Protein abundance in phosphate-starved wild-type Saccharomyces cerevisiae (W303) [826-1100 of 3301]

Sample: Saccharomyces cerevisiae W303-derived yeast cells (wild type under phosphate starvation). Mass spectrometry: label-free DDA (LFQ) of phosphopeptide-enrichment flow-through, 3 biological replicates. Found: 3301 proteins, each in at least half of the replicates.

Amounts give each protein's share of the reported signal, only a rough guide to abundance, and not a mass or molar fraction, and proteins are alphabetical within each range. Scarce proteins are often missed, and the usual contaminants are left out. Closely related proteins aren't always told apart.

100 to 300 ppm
* Homocitrate dehydratase, mitochondrial (ACO2)
* Acyl carrier protein, mitochondrial (ACP1)
* Phosphoribosylaminoimidazole-succinocarboxamide synthase (ADE1)
* Amidophosphoribosyltransferase (ADE4)
* Alcohol dehydrogenase 5 (ADH5)
* Altered inheritance rate of mitochondria protein 29 (AIM29)
* Altered inheritance of mitochondria protein 46, mitochondrial (AIM46)
* Altered inheritance of mitochondria protein 9, mitochondrial (AIM9)
* Alanine aminotransferase, mitochondrial (ALT1)
* Actin patches distal protein 1 (APD1)
* Aspartyl aminopeptidase 4 (APE4)
* Sterol O-acyltransferase 2 (ARE2)
* ADP-ribosylation factor-like protein 1 (ARL1)
* Chorismate mutase (ARO7)
* Autophagy-related protein 8 (ATG8)
* ATP synthase subunit K, mitochondrial (ATP19)
* Copper chaperone ATX1 (ATX1)
* Probable diacetyl reductase [(R)-acetoin forming] 2 (BDH2)
* Probable kynurenine--oxoglutarate transaminase BNA3 (BNA3)
* Protein CAJ1 (CAJ1)
* F-actin-capping protein subunit alpha (CAP1)
* F-actin-capping protein subunit beta (CAP2)
* CCR4-Not complex 3'-5'-exoribonuclease subunit Ccr4 (CCR4)
* Covalently-linked cell wall protein 14 (CCW14)
* Cell division control protein 10 (CDC10)
* Cell division control protein 11 (CDC11)
* Cell division control protein 3 (CDC3)
* Protein phosphatase PP2A regulatory subunit B (CDC55)
* Cell division control protein 73 (CDC73)
* Proteasome-interacting protein CIC1 (CIC1)
* Probable electron transfer flavoprotein subunit beta (CIR1)
* Casein kinase II subunit alpha' (CKA2)
* Casein kinase II subunit beta (CKB1)
* Casein kinase II subunit beta' (CKB2)
* Choline kinase (CKI1)
* Calcineurin subunit B (CNB1)
* 2-methoxy-6-polyprenyl-1,4-benzoquinol methylase, mitochondrial (COQ5)
* Cytochrome c oxidase subunit 9, mitochondrial (COX9)
* Coronin-like protein (CRN1)
* Monopolin complex subunit CSM1 (CSM1)
* Ubiquitin-binding protein CUE5 (CUE5)
* Damage response protein 1 (DAP1)
* ATP-dependent RNA helicase DBP3 (DBP3)
* RNA polymerase II degradation factor 1 (DEF1)
* Vacuolar protein-sorting-associated protein 46 (DID2)
* D-2-hydroxyglutarate--pyruvate transhydrogenase DLD2 (DLD2)
* Sphingosine-1-phosphate lyase (DPL1)
* Diacylglycerol pyrophosphate phosphatase 1 (DPP1)
* D-serine dehydratase (DSD1)
* Inactive metallocarboxypeptidase ECM14 (ECM14)
* Glutathione S-transferase omega-like 2 (ECM4)
* Protein-lysine N-methyltransferase EFM5 (EFM5)
* Fatty acid elongase 3 (ELO3)
* ER membrane protein complex subunit 1 (EMC1)
* Protein EMP47 (EMP47)
* Epsin-3 (ENT3)
* Mevalonate kinase (ERG12)
* C-8 sterol isomerase ERG2 (ERG2)
* C-4 methylsterol oxidase ERG25 (ERG25)
* Sterol-4-alpha-carboxylate 3-dehydrogenase ERG26, decarboxylating (ERG26)
* 3-keto-steroid reductase ERG27 (ERG27)
* Endoplasmic oxidoreductin-1 (ERO1)
* Protein ERP1 (ERP1)
* Protein ERP4 (ERP4)
* ER-derived vesicles protein ERV29 (ERV29)
* Peptidyl-prolyl cis-trans isomerase ESS1 (ESS1)
* Long-chain-fatty-acid--CoA ligase 4 (FAA4)
* Cytosine deaminase (FCY1)
* Flavin carrier protein 1 (FLC1)
* Oxaloacetate tautomerase FMP41, mitochondrial (FMP41)
* Protein FMP52, mitochondrial (FMP52)
* eIF-2-alpha kinase activator GCN1 (GCN1)
* Aminomethyltransferase, mitochondrial (GCV1)
* Glycine dehydrogenase (decarboxylating), mitochondrial (GCV2)
* Glycogen debranching enzyme (GDB1)
* NAD-specific glutamate dehydrogenase (GDH2)
* Golgi to ER traffic protein 2 (GET2)
* Golgi to ER traffic protein 4 (GET4)
* ADP-ribosylation factor-binding protein GGA1 (GGA1)
* ADP-ribosylation factor-binding protein GGA2 (GGA2)
* Prefoldin subunit 5 (GIM5)
* Zinc finger protein GIS2 (GIS2)
* 1,4-alpha-glucan-branching enzyme (GLC3)
* 1,3-beta-glucan synthase component GSC2 (GSC2)
* Glucose-signaling factor 2 (GSF2)
* ATP-dependent RNA helicase HAS1 (HAS1)
* Hsp90 co-chaperone HCH1 (HCH1)
* Delta-aminolevulinic acid dehydratase (HEM2)
* Protein HGH1 (HGH1)
* 3-hydroxy-3-methylglutaryl-coenzyme A reductase 1 (HMG1)
* Mitogen-activated protein kinase HOG1 (HOG1)
* Nuclear polyadenylated RNA-binding protein 4 (HRP1)
* Histone H2A.Z (HTZ1)
* High-affinity hexose transporter HXT7 (HXT7)
* Inclusion body clearance protein IML2 (IML2)
* Sugar utilization regulatory protein IMP2 (IMP2')
* Chromatin-remodeling ATPase INO80 (INO80)
* Iron-sulfur assembly protein 2 (ISA2)
* LSM complex subunit LSM5 (LSM5)
* LSM complex subunit LSM6 (LSM6)
* L-2-aminoadipate reductase (LYS2)
* Repressor of RNA polymerase III transcription MAF1 (MAF1)
* Methionine aminopeptidase 1 (MAP1)
* Metacaspase-1 (MCA1)
* DnaJ homolog 1, mitochondrial (MDJ1)
* Mitochondrial distribution and morphology protein 38 (MDM38)
* Ubiquitin-like protein MDY2 (MDY2)
* Methylenetetrahydrofolate reductase 2 (MET13)
* 3'(2'),5'-bisphosphate nucleotidase (MET22)
* MICOS complex subunit MIC60 (MIC60)
* Post-transcriptional regulator MKT1 (MKT1)
* Mitochondrial peculiar membrane protein 1 (MPM1)
* Putative aldehyde dehydrogenase-like protein YHR039C (MSC7)
* Peptide methionine sulfoxide reductase (MXR1)
* Peptide methionine sulfoxide reductase 2 (MXR2)
* Myosin-5 (MYO5)
* Phospholipid-transporting ATPase NEO1 (NEO1)
* [NU+] prion formation protein 1 (NEW1)
* NifU-like protein, mitochondrial (NFU1)
* 25S rRNA (cytosine(2870)-C(5))-methyltransferase (NOP2)
* Nuclear protein localization protein 4 (NPL4)
* Protein NSG2 (NSG2)
* Nuclear migration protein NUM1 (NUM1)
* Nucleoporin NUP120 (NUP120)
* Nucleoporin NUP188 (NUP188)
* Vacuolar v-SNARE NYV1 (NYV1)
* Mitochondrial outer membrane protein OM14 (OM14)
* Phosphatidyl-N-methylethanolamine N-methyltransferase (OPI3)
* Dolichyl-diphosphooligosaccharide--protein glycosyltransferase subunit 1 (OST1)
* PAB1-binding protein 1 (PBP1)
* Oxalate--CoA ligase (PCS60)
* Pyruvate decarboxylase isozyme 3 (PDC6)
* Phosphatidylinositol transfer protein PDR16 (PDR16)
* Carboxypeptidase Y-deficient protein 8 (PEP8)
* 4-nitrophenylphosphatase (PHO13)
* Phosphate system positive regulatory protein PHO81 (PHO81)
* Lon protease homolog, mitochondrial (PIM1)
* [PSI+] inducibility protein 3 (PIN3)
* Calcium-transporting ATPase 2 (PMC1)
* Dolichyl-phosphate-mannose--protein mannosyltransferase 2 (PMT2)
* DNA polymerase alpha catalytic subunit A (POL1)
* Serine/threonine-protein phosphatase PP2A-2 catalytic subunit (PPH22)
* Dual specificity protein phosphatase PPS1 (PPS1)
* Serine/threonine-protein phosphatase PP-Z1 (PPZ1)
* Saccharolysin (PRD1)
* Proteasome subunit beta type-5 (PRE2)
* Proteasome subunit beta type-1 (PRE3)
* Pre-mRNA-splicing factor ATP-dependent RNA helicase PRP43 (PRP43)
* Ribose-phosphate pyrophosphokinase 5 (PRS5)
* Proteasome subunit beta type-2 (PUP1)
* Pyruvate carboxylase 1 (PYC1)
* Cytochrome b-c1 complex subunit 8, mitochondrial (QCR8)
* Glutamine-dependent NAD(+) synthetase (QNS1)
* Regulator of calcineurin 2 (RCN2)
* Regulation of enolase protein 1 (REE1)
* Replication factor A protein 1 (RFA1)
* Replication factor A protein 2 (RFA2)
* Replication factor A protein 3 (RFA3)
* GTP-binding protein RHO3 (RHO3)
* Riboflavin synthase (RIB5)
* Ribosomal lysine N-methyltransferase 5 (RKM5)
* Ribonuclease T2-like (RNY1)
* DNA-directed RNA polymerase I subunit RPA135 (RPA135)
* DNA-directed RNA polymerase I subunit RPA190 (RPA190)
* DNA-directed RNA polymerases I, II, and III subunit RPABC1 (RPB5)
* 26S proteasome regulatory subunit RPN2 (RPN2)
* 26S proteasome regulatory subunit RPN3 (RPN3)
* DNA-directed RNA polymerases I, II, and III subunit RPABC2 (RPO26)
* Ribosomal RNA-processing protein 14 (RRP14)
* rRNA biogenesis protein RRP5 (RRP5)
* E3 ubiquitin-protein ligase RSP5 (RSP5)
* RuvB-like protein 2 (RVB2)
* Phosphatidylinositol-3-phosphatase SAC1 (SAC1)
* Glycerol-3-phosphate O-acyltransferase 1 (SCT1)
* Succinate dehydrogenase [ubiquinone] cytochrome b subunit, mitochondrial (SDH3)
* Protein SDS23 (SDS23)
* Protein translocation protein SEC63 (SEC63)
* D-3-phosphoglycerate dehydrogenase 2 (SER33)
* S-(hydroxymethyl)glutathione dehydrogenase (SFA1)
* Protein arginine N-methyltransferase SFM1 (SFM1)
* Sedoheptulose 1,7-bisphosphatase (SHB17)
* Antiviral protein SKI8 (SKI8)
* Protein SLA2 (SLA2)
* Carbon catabolite-derepressing protein kinase (SNF1)
* 5'-AMP-activated protein kinase subunit gamma (SNF4)
* Superoxide dismutase [Mn], mitochondrial (SOD2)
* 6-phosphogluconolactonase-like protein 1 (SOL1)
* 6-phosphogluconolactonase 3 (SOL3)
* Endoplasmic reticulum transmembrane helix translocase (SPF1)
* Stationary phase protein 4 (SPG4)
* Transcription factor SPN1 (SPN1)
* FACT complex subunit SPT16 (SPT16)
* Signal recognition particle receptor subunit alpha homolog (SRP101)
* Signal recognition particle subunit SRP68 (SRP68)
* Protein SSO1 (SSO1)
* CAAX prenyl protease 1 (STE24)
* RNA polymerase II transcriptional coactivator SUB1 (SUB1)
* Protein SUR7 (SUR7)
* Ceramide-binding protein SVF1 (SVF1)
* COMPASS component SWD2 (SWD2)
* Dolichyl-diphosphooligosaccharide--protein glycosyltransferase subunit SWP1 (SWP1)
* Suppressor of yeast profilin deletion (SYP1)
* tRNA-specific adenosine deaminase 1 (TAD1)
* Tricalbin-1 (TCB1)
* Putative oxidoreductase TDA3 (TDA3)
* Protein THO1 (THO1)
* Mitochondrial import inner membrane translocase subunit TIM8 (TIM8)
* Translation machinery-associated protein 20 (TMA20)
* Translation machinery-associated protein 22 (TMA22)
* Transcription initiation factor IIA subunit 2 (TOA2)
* Probable circularly permuted 1,3-beta-glucanase YJL171C (TOH1)
* Mitochondrial import receptor subunit TOM20 (TOM20)
* Prolyl 3,4-dihydroxylase TPA1 (TPA1)
* Tropomyosin-2 (TPM2)
* Peroxiredoxin TSA2 (TSA2)
* Tubulin alpha-1 chain (TUB1)
* Tubulin alpha-3 chain (TUB3)
* General transcriptional corepressor TUP1 (TUP1)
* Golgi apparatus membrane protein TVP18 (TVP18)
* Twinfilin-1 (TWF1)
* Transposon Ty2-DR2 Gag-Pol polyprotein (TY2B-DR2/TY2B-OR2)
* Ubiquitin-conjugating enzyme E2 13 (UBC13)
* Vacuolar protein sorting-associated protein 74 (VPS74)
* WW domain-containing protein WWM1 (WWM1)
* Xanthine phosphoribosyltransferase 1 (XPT1)
* Uncharacterized protein YBR053C (YBR053C)
* Uncharacterized protein YBR126W-A (YBR126W-A)
* Uncharacterized protein YBR225W (YBR225W)
* Endoplasmic reticulum transmembrane protein 1 (YET1)
* Ankyrin repeat-containing protein YGL242C (YGL242C)
* Eukaryotic translation initiation factor 2A (YGR054W)
* Uncharacterized isomerase YHI9 (YHI9)
* Uncharacterized protein YHR097C (YHR097C)
* Prenylated Rab acceptor 1 (YIP3)
* LOG family protein YJL055W (YJL055W)
* TMEM14 protein homolog YJR085C (YJR085C)
* Uncharacterized protein YJR142W (YJR142W)
* Monoglyceride lipase (YJU3)
* IML2-like protein YKR018C (YKR018C)
* Synaptobrevin homolog YKT6 (YKT6)
* Uncharacterized protein YLR179C (YLR179C)
* Uncharacterized protein YLR361C-A (YLR361C-A)
* Damage-control phosphatase YMR027W (YMR027W)
* Uncharacterized protein YMR295C (YMR295C)
* Alpha-ketoglutarate dehydrogenase subunit 4, mitochondrial (YMR31)
* Golgi apyrase (YND1)
* UPF0674 endoplasmic reticulum membrane protein YNR021W (YNR021W)
* Probable dipeptidyl peptidase 3 (YOL057W)
* Uncharacterized protein YOR020W-A (YOR020W-A)
* Uncharacterized protein YPR148C (YPR148C)
* Pyridoxamine 5'-phosphate oxidase homolog (YPR172W)
* GTP-binding protein YPT31/YPT8 (YPT31)

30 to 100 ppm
* Cyclin-dependent kinases regulatory subunit (CKS1)
* Pre-mRNA-splicing factor CWC2 (CWC2)
* ATP-dependent RNA helicase DHH1 (DHH1)
* D-lactate dehydrogenase [cytochrome] 1, mitochondrial (DLD1)
* Endosomal protein P24B (EMP24)
* Transmembrane 9 superfamily member 1 (EMP70)
* Glycerophosphocholine phosphodiesterase GDE1 (GDE1)
* Histone H1 (HHO1)
* LSM complex subunit LSM4 (LSM4)
* Ribosome assembly factor MRT4 (MRT4)
* External NADH-ubiquinone oxidoreductase 2, mitochondrial (NDE2)
* Oxysterol-binding protein homolog 6 (OSH6)
* FACT complex subunit POB3 (POB3)
* DNA-binding protein RAP1 (RAP1)
* Tubulin-specific chaperone A (RBL2)
* DNA-directed RNA polymerases I, II, and III subunit RPABC4 (RPC10)
* Regulator of ribosome biosynthesis (RRS1)
* UBX domain-containing protein 1 (SHP1)
* Peroxisomal acyl-coenzyme A thioester hydrolase 1 (TES1)
* cAMP-dependent protein kinase type 1 (TPK1)
* Ankyrin repeat-containing protein YAR1 (YAR1)
* Uncharacterized protein YML079W (YML079W)
* Phosphorelay intermediate protein YPD1 (YPD1)